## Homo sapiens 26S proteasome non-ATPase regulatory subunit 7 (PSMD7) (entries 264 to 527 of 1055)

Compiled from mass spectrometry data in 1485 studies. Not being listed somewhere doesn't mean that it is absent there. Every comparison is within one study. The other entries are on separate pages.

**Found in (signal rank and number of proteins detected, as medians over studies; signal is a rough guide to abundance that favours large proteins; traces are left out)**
glioblastoma cells  rank 900 of 6400 (5 studies, 360 to 1400)
HEK293T cells  rank 800 of 5100 (48 studies, middle half 540 to 1100)
granulosa cells  rank 710 of 4000 (4 studies, 580 to 1100)
MRC-5 cells  rank 770 of 4700 (2 studies, 570 to 980)
HAP1 cells  rank 940 of 7000 (12 studies, middle half 770 to 1300)
3D bone model  rank 650 of 3300 (1 study)
iPSC-derived astrocytes  rank 930 of 6800 (4 studies, 620 to 1500)
HEK293 Flp-In cells  rank 1000 of 8400 (1 study)
fibroblasts (Homo sapiens with human cytomegalovirus)  rank 920 of 6600 (1 study)
THP-1 cells  rank 770 of 4600 (18 studies, middle half 680 to 980)
Kasumi-1 cells  rank 760 of 4500 (3 studies, 480 to 800)
CD8+ T cell clones  rank 610 of 2800 (1 study)
SNU-C5 cells (Homo sapiens with Escherichia coli)  rank 1100 of 9100 (1 study)
semen  rank 480 of 1800 (1 study)
GP2d cells  rank 900 of 6200 (1 study)
pancreatic duct-like organoids  rank 820 of 5200 (2 studies, 820 to 830)
T cells  rank 700 of 3700 (7 studies, 480 to 1200)
HSMM-C3 cells  rank 740 of 4100 (1 study)
SK-N-BE(2)-C cells  rank 790 of 4700 (1 study)
triple-negative breast cancer cells  rank 550 of 2300 (1 study)
MEG-01 cells  rank 990 of 7300 (2 studies, 730 to 1300)
SK-OV-3 cells  rank 770 of 4400 (4 studies, 520 to 830)
astrocytes (Homo sapiens with Severe acute respiratory syndrome coronavirus 2)  rank 870 of 5600 (1 study)
22Rv1 cells  rank 830 of 5100 (9 studies, middle half 690 to 1200)
Caco-2 cells (Homo sapiens with Severe acute respiratory syndrome coronavirus 2)  rank 830 of 5100 (4 studies, 740 to 900)
Calu-3 cells  rank 1000 of 7400 (2 studies, 830 to 1200)
HepG2 cells  rank 890 of 5800 (21 studies, middle half 690 to 1200)
MOLT-16 cells  rank 680 of 3400 (1 study)
colorectal cancer organoids  rank 920 of 6200 (3 studies, 280 to 1000)
NCI-H2030 cells  rank 880 of 5600 (2 studies, 770 to 980)
Huh7 xenograft tumor (Homo sapiens with Mus musculus)  rank 780 of 4400 (1 study)
HMEC-1 cells  rank 680 of 3300 (1 study)
QBI-293 cells  rank 980 of 7000 (1 study)
U937 cells  rank 860 of 5400 (6 studies, 550 to 1800)
HSB-2 cells  rank 680 of 3300 (1 study)
Huh7 cells (Homo sapiens with MERS coronavirus)  rank 980 of 6900 (1 study)
MCF-7 cells  rank 770 of 4200 (35 studies, middle half 620 to 1100)
pericytes  rank 950 of 6500 (1 study)
hematopoietic stem cells  rank 700 of 3500 (1 study)
HT-29 cells  rank 1000 of 7100 (6 studies, 690 to 2800)
lymphoblastoid cells  rank 710 of 3600 (2 studies, 690 to 740)
MIA PaCa-2 cells  rank 850 of 5100 (13 studies, middle half 710 to 1000)
Panc-1 cells  rank 890 of 5600 (8 studies, middle half 800 to 1100)
telencephalic organoids  rank 920 of 5900 (1 study)
MRC-5 cells (Homo sapiens with Simian adenovirus Y25 with Severe acute respiratory syndrome coronavirus 2)  rank 920 of 5900 (1 study)
naive pluripotent stem cells  rank 780 of 4300 (1 study)
SeAx cells  rank 710 of 3500 (1 study)
lentoid bodies  rank 1100 of 8700 (1 study)
pelvis  rank 890 of 5400 (1 study)
SK-N-SH cells (Homo sapiens with West Nile virus)  rank 680 of 3200 (1 study)
epidermis of skin equivalent  rank 730 of 3700 (1 study)
brain microvascular endothelial cells  rank 840 of 4900 (5 studies, 700 to 1100)
SK-N-SH cells  rank 690 of 3300 (1 study)
stem cell-derived cardiomyocyte aggregates  rank 760 of 4000 (1 study)
NLF cells  rank 720 of 3600 (1 study)
bone marrow mesenchymal stem cells  rank 760 of 4000 (3 studies, 500 to 1400)
iPSC-derived podocytes  rank 700 of 3400 (1 study)
peripheral blood mononuclear cells  rank 930 of 5900 (5 studies, 820 to 1900)
endometrial organoids  rank 390 of 1100 (1 study)
dermal fibroblasts  rank 890 of 5300 (10 studies, middle half 800 to 1200)
brown adipocytes  rank 670 of 3100 (1 study)
HCT-15 cells  rank 930 of 5900 (2 studies, 850 to 1000)
DU145 cells  rank 960 of 6200 (2 studies, 660 to 1300)
RD cells (Homo sapiens with Enterovirus A71)  rank 620 of 2600 (1 study)
tumor pericytes  rank 910 of 5600 (1 study)
T-REx-293 cells  rank 1000 of 7100 (2 studies, 970 to 1100)
Flp-In T-REx 293 cells  rank 1100 of 8300 (1 study)
iPSC-derived macrophages  rank 830 of 4500 (4 studies, 780 to 1400)
A-498 cells  rank 900 of 5300 (2 studies, 520 to 1300)
NCI-H838 cells  rank 690 of 3100 (1 study)
differentiated neurons  rank 700 of 3200 (1 study)
hTERT-BJ-5ta fibroblasts  rank 600 of 2300 (1 study)
Panc 10.05 cells  rank 920 of 5500 (1 study)
induced regulatory T cells  rank 740 of 3500 (1 study)
OCI-AML3 cells  rank 820 of 4300 (3 studies, 640 to 1900)
prostate cancer organoids  rank 1000 of 7100 (1 study)
astrocytes (Homo sapiens with Human immunodeficiency virus 1 with Severe acute respiratory syndrome coronavirus 2)  rank 930 of 5600 (1 study)
U2OS cells  rank 880 of 5000 (19 studies, middle half 670 to 1500)
urothelial tumor cells  rank 760 of 3700 (1 study)
pericytes (Homo sapiens with Severe acute respiratory syndrome coronavirus 2)  rank 1000 of 6500 (1 study)
NCI-H1650 cells  rank 730 of 3300 (1 study)
oocytes  rank 550 of 1900 (1 study)
pericytes (Homo sapiens with Human immunodeficiency virus 1 with Severe acute respiratory syndrome coronavirus 2)  rank 1000 of 6500 (1 study)
SNU-C5 cells  rank 1100 of 8000 (1 study)
MUTZ-3 cells  rank 810 of 4200 (1 study)
HBEC3-KT cells  rank 860 of 4600 (1 study)
iPSC-derived cardiomyocytes  rank 860 of 4600 (8 studies, middle half 610 to 1000)
pancreatic stellate cells  rank 660 of 2800 (2 studies, 520 to 810)
HEK293T cells (Homo sapiens with Severe acute respiratory syndrome coronavirus 2)  rank 910 of 5200 (1 study)
CD4+ T cells  rank 910 of 5200 (4 studies, 720 to 2600)
P12-ICHIKAWA cells  rank 730 of 3300 (1 study)
glioblastoma tumor  rank 710 of 3100 (1 study)
RKO cells  rank 920 of 5200 (9 studies, middle half 600 to 1400)
SW1990 cells  rank 1100 of 7000 (1 study)
neural progenitor cells  rank 800 of 4000 (6 studies, 250 to 1100)
cholangiocytes  rank 1100 of 7500 (1 study)
CD4+ CAR-T cells  rank 910 of 5100 (1 study)
SK-N-SH cells (Homo sapiens with Severe acute respiratory syndrome coronavirus 2)  rank 870 of 4600 (1 study)
iPSC-derived dopaminergic neurons  rank 1200 of 8800 (1 study)
A549 cells (Homo sapiens with Influenza B virus)  rank 940 of 5300 (1 study)
medulloblastoma tumor  rank 1200 of 8300 (1 study)
embryonic stem cells  rank 1100 of 7100 (6 studies, 640 to 1600)
MO3.13 cells  rank 520 of 1600 (3 studies, 380 to 980)
MDA-MB-231 cells  rank 830 of 4100 (38 studies, middle half 610 to 1100)
H1299 cells  rank 1100 of 7300 (3 studies, 990 to 1100)
cancer-associated fibroblasts  rank 1100 of 6700 (2 studies, 1000 to 1100)
SW1463 cells  rank 1200 of 8600 (1 study)
epidermal keratinocytes  rank 700 of 2900 (3 studies, 610 to 940)
ALL-SIL cells  rank 750 of 3300 (1 study)
left ventricle myocardium  rank 680 of 2700 (2 studies, 640 to 720)
medulloblastoma  rank 1100 of 7700 (2 studies, 1100 to 1200)
Caco-2 cells  rank 910 of 4900 (6 studies, 340 to 1300)
T24 cells  rank 860 of 4400 (4 studies, 490 to 1200)
reticulocytes  rank 450 of 1200 (1 study)
HFF-1 cells  rank 900 of 4700 (4 studies, 670 to 1200)
urothelial tumoroids  rank 810 of 3800 (1 study)
SK-N-SH cells (Homo sapiens with Japanese encephalitis virus)  rank 750 of 3200 (1 study)
cardiac fibroblasts  rank 750 of 3200 (2 studies, 550 to 940)
cardiac organoids  rank 960 of 5200 (2 studies, 910 to 1000)
colon organoids  rank 770 of 3300 (3 studies, 720 to 860)
293T cells  rank 970 of 5400 (2 studies, 500 to 1400)
BT-474 cells  rank 1000 of 5800 (4 studies, 860 to 2400)
liver metastasis  rank 1100 of 7000 (1 study)
HFF cells infected with parasites (Toxoplasma gondii with Homo sapiens)  rank 840 of 4000 (1 study)
LUHMES cells  rank 920 of 4700 (2 studies, 700 to 1100)
tumor-associated macrophages  rank 910 of 4700 (2 studies, 810 to 1000)
HaCaT cells  rank 670 of 2500 (9 studies, middle half 640 to 970)
CHLA-266 cells  rank 700 of 2700 (1 study)
skin fibroblasts  rank 850 of 4100 (9 studies, middle half 750 to 1200)
TIG-3 cells  rank 1100 of 6700 (1 study)
IGROV1 cells  rank 960 of 5200 (1 study)
CD34+ hematopoietic stem/progenitor cells  rank 1100 of 7000 (1 study)
MDA-MB-436 cells  rank 540 of 1600 (1 study)
PNT1A cells  rank 980 of 5300 (1 study)
CHME3 cells  rank 830 of 3800 (1 study)
MCF7-TR cells  rank 760 of 3100 (1 study)
left atrium  rank 980 of 5300 (1 study)
stem cell-derived cerebral organoids  rank 1000 of 5600 (1 study)
meibomian gland carcinoma cells  rank 830 of 3800 (1 study)
HaCaT cells (Homo sapiens with Human alphaherpesvirus 1)  rank 1000 of 5800 (1 study)
right ventricle myocardium  rank 700 of 2600 (1 study)
T47D cells  rank 890 of 4300 (8 studies, middle half 810 to 1300)
myospheres  rank 680 of 2500 (1 study)
H441 cells  rank 1200 of 7600 (3 studies, 850 to 1300)
MKL-1 cells (Homo sapiens with Merkel cell polyomavirus)  rank 860 of 3900 (1 study)
HFF-1 cells (Homo sapiens with Human betaherpesvirus 5)  rank 980 of 5100 (1 study)
neural retina  rank 390 of 810 (1 study)
intermediate monocytes  rank 880 of 4100 (1 study)
DKFZ-BT66 cells  rank 1000 of 5700 (1 study)
OE19 cells  rank 780 of 3200 (1 study)
iPSC-derived midbrain dopaminergic neurons  rank 1100 of 6800 (2 studies, 990 to 1300)
upper respiratory tract swabs (Homo sapiens with Severe acute respiratory syndrome coronavirus 2)  rank 480 of 1200 (1 study)
LNCaP AI cells  rank 1100 of 6700 (1 study)
SK-N-BE(2) cells (Homo sapiens with Human alphaherpesvirus 3)  rank 1000 of 5600 (1 study)
H1975 cells  rank 760 of 3000 (1 study)
EBC-1 cells  rank 980 of 5000 (2 studies, 880 to 1100)
A431/CCKBR cells  rank 820 of 3500 (1 study)
pluripotent stem cells  rank 1000 of 5600 (1 study)
cortical neurons  rank 650 of 2200 (1 study)
teratoma  rank 820 of 3400 (1 study)
valve interstitial cells  rank 1200 of 7600 (1 study)
HCCLM3 cells  rank 1100 of 5800 (1 study)
HLE-B3 cells  rank 960 of 4600 (1 study)
hepatic stellate cells  rank 1100 of 6400 (1 study)
colon cancer cells  rank 1100 of 6100 (1 study)
SW1710 cells  rank 710 of 2500 (1 study)
2102Ep cells  rank 800 of 3200 (1 study)
thymus  rank 780 of 3100 (1 study)
right atrium  rank 1000 of 5200 (2 studies)
monocytes  rank 770 of 2900 (4 studies, 420 to 840)
LM2 cells  rank 1200 of 7400 (1 study)
red blood cells  rank 360 of 620 (4 studies, 260 to 450)
HK-2 cells  rank 970 of 4600 (2 studies, 850 to 1100)
luminal progenitor cells  rank 1100 of 5800 (1 study)
placental villi (Homo sapiens with Zika virus)  rank 810 of 3200 (1 study)
H1944 cells  rank 740 of 2700 (1 study)
Merkel cell carcinoma xenograft tumor (Homo sapiens with Mus musculus)  rank 1500 of 11000 (1 study)
kidney organoids  rank 900 of 3800 (2 studies, 710 to 1100)
peripheral blood leukemia cells  rank 1100 of 5600 (3 studies, 1000 to 1300)
A1847 cells  rank 960 of 4400 (1 study)
adipocytes  rank 890 of 3700 (2 studies, 720 to 1100)
peripheral blood leukocytes  rank 930 of 4100 (1 study)
Ewing sarcoma xenograft tumors (Homo sapiens with Mus musculus)  rank 1100 of 5600 (1 study)
iPSC-derived cortical neurons  rank 1100 of 5500 (2 studies, 930 to 1200)
bone marrow mesenchymal stromal cells  rank 1000 of 4800 (2 studies, 970 to 1100)
iPSC-derived midbrain progenitor cells  rank 1200 of 6700 (1 study)
Huh7 cells (Homo sapiens with SARS coronavirus)  rank 1200 of 6500 (1 study)
SK-MEL-2 cells  rank 1200 of 6600 (1 study)
testis  rank 920 of 3900 (2 studies, 530 to 1300)
platelets  rank 870 of 3500 (5 studies, 520 to 1300)
coronary artery smooth muscle cells  rank 910 of 3800 (1 study)
podocytes  rank 760 of 2700 (2 studies, 620 to 900)
SNU-387 cells  rank 1200 of 6300 (2 studies, 1000 to 1300)
A549-hACE2 cells (Homo sapiens with Severe acute respiratory syndrome coronavirus 2)  rank 1200 of 6700 (1 study)
RH36 cells  rank 960 of 4300 (1 study)
HCC827 cells  rank 1000 of 4500 (2 studies, 600 to 1400)
intestinal organoid monolayers (Homo sapiens with microbial community)  rank 1200 of 6300 (1 study)
adrenal gland  rank 1200 of 6300 (3 studies, 700 to 1300)
DKFZ-BT40 cells  rank 1100 of 5600 (1 study)
BT12 cells  rank 730 of 2400 (1 study)
Huh1 cells  rank 1200 of 5900 (2 studies, 710 to 1600)
neuroblastoma cells  rank 930 of 3800 (1 study)
A549-hACE2 cells  rank 1200 of 6700 (1 study)
aortic smooth muscle cells  rank 1100 of 5300 (1 study)
H226 cells  rank 860 of 3100 (1 study)
HPB-ALL cells  rank 870 of 3200 (1 study)
skin-derived mast cells  rank 980 of 4100 (1 study)
MDA-MB-468 cells  rank 1100 of 5600 (5 studies, 520 to 1900)
heart left ventricle  rank 1100 of 5500 (3 studies, 880 to 1300)
hippocampal graft (Homo sapiens with Mus musculus)  rank 1300 of 7600 (1 study)
endometrium  rank 970 of 4000 (1 study)
astrocytes  rank 970 of 4000 (3 studies, 930 to 1100)
Capan-2 cells  rank 760 of 2400 (3 studies, 740 to 760)
WPMY-1 cells  rank 860 of 3100 (1 study)
cerebellar cortex  rank 600 of 1500 (1 study)
dermal microvascular endothelial cells  rank 1300 of 6700 (2 studies, 640 to 1900)
hCMEC/D3 cells  rank 1200 of 5500 (2 studies, 690 to 1600)
LGG275 astrocytoma cells  rank 1100 of 5300 (1 study)
peripheral blood AML blasts  rank 1200 of 5500 (1 study)
CD8+ CAR-T cells  rank 1200 of 6400 (1 study)
RPTEC/TERT1 cells  rank 900 of 3300 (2 studies, 870 to 930)
LM3 cells  rank 1100 of 5300 (1 study)
OCI-Ly1 cells  rank 1400 of 7900 (1 study)
transplanted colon organoids  rank 1100 of 4700 (1 study)
SUP-T1 cells  rank 810 of 2700 (2 studies, 740 to 880)
OVCAR-8 cells  rank 1200 of 6000 (3 studies, 570 to 2600)
differentiated SH-SY5Y cells  rank 570 of 1300 (1 study)
H1792 cells  rank 850 of 2900 (1 study)
HD-MB03 cells  rank 1000 of 4300 (2 studies, 1000 to 1100)
uterine fluid  rank 780 of 2400 (1 study)
CA1 region of hippocampus  rank 1100 of 5300 (1 study)
NCI-H292 cells  rank 710 of 2000 (1 study)
C-28/I2 cells  rank 980 of 3800 (1 study)
SNU-475 cells  rank 510 of 1000 (1 study)
epithelial cells  rank 850 of 2900 (1 study)
293T cells (Homo sapiens with Severe acute respiratory syndrome coronavirus 2)  rank 1400 of 7600 (1 study)
conventional CD4+ T cells  rank 870 of 3000 (1 study)
HPAF-II cells  rank 980 of 3800 (2 studies, 910 to 1100)
cancer cell lines  rank 1300 of 6900 (2 studies, 890 to 1800)
OMM2.3 cells  rank 910 of 3300 (1 study)
giant cell tumor of bone cells  rank 1300 of 7000 (1 study)
ovarian tumor  rank 1400 of 7300 (3 studies, 1200 to 1600)
bone marrow stromal cells  rank 850 of 2800 (2 studies, 800 to 900)
OVSAHO cells  rank 1100 of 5000 (1 study)
colorectal tumor  rank 1000 of 4000 (5 studies, 900 to 1400)
retina  rank 1000 of 4100 (2 studies, 910 to 1200)
NCI-H660 cells  rank 1600 of 9500 (1 study)
gingival crevicular fluid (Homo sapiens with microbial community)  rank 800 of 2500 (1 study)
myotubes  rank 820 of 2500 (3 studies, 390 to 880)
regulatory T cells  rank 900 of 3100 (1 study)
iPSC-derived microglia  rank 1100 of 4800 (4 studies, 730 to 1400)
ocular surface  rank 650 of 1600 (1 study)
cervical squamous cell carcinoma cells  rank 1300 of 6300 (1 study)
CD8+ T cells  rank 790 of 2400 (4 studies, 470 to 900)
placental villi  rank 930 of 3200 (1 study)
SCC13 cells  rank 1100 of 4400 (1 study)
OKF6/TERT1 cells  rank 1100 of 4100 (1 study)
Huh7 cells (Homo sapiens with Severe acute respiratory syndrome coronavirus 2)  rank 1300 of 5900 (2 studies, 1100 to 1400)
gingival epithelial cells  rank 550 of 1100 (1 study)
colorectal adenoma  rank 1200 of 5200 (2 studies, 930 to 1400)
iPSC-derived neural cells  rank 1500 of 8300 (1 study)
bone marrow leukemic blasts  rank 770 of 2200 (1 study)
urothelial cells (Homo sapiens with BK polyomavirus)  rank 1400 of 7500 (1 study)
lung tumor  rank 1100 of 4700 (5 studies, 880 to 1600)